Secreted proteins in conditioned medium of human bone marrow mesenchymal stromal cells and the immature osteoblasts derived from them

Bone marrow mesenchymal stromal cells are the precursors of osteoblasts, which line bone surfaces and help form the niche that supports blood-forming stem cells. Medium conditioned by osteoblasts is known to promote the growth of hematopoietic progenitors in culture. Here, stromal cell lines from several donors were either kept undifferentiated or differentiated into immature osteoblasts. The proteins each population released into its culture medium were then compared, pairing the two cell states from the same donor.

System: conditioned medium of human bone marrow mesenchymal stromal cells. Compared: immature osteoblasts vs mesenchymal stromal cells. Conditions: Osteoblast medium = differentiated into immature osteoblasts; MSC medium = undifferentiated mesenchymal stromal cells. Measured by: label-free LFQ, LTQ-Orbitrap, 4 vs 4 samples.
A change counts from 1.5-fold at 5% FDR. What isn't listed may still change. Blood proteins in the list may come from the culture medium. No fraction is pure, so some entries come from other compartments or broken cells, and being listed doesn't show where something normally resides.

Of 247 proteins tested, 5 were higher and none lower in “Osteoblast medium” than in “MSC medium”.

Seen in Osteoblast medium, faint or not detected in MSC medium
- COL11A1 (Collagen alpha-1(XI) chain) [4/4 replicates]
- CFD (Complement factor D) [4/4 replicates]
- IGF2 (Insulin-like growth factor 2) [4/4 replicates]
- GAS6 (Growth arrest-specific protein 6) [4/4 replicates]
- SERPING1 (Plasma protease C1 inhibitor) [4/4 replicates]

Every protein that rose was detected only in the osteoblast medium and not detected in the stromal cell medium. They include the fibrillar collagen chain COL11A1, the vitamin K-dependent TAM receptor ligand GAS6, the growth factor IGF2, and two proteins better known from plasma, complement factor D (adipsin) and the C1 inhibitor SERPING1. Both of these are also made and secreted by stromal cells.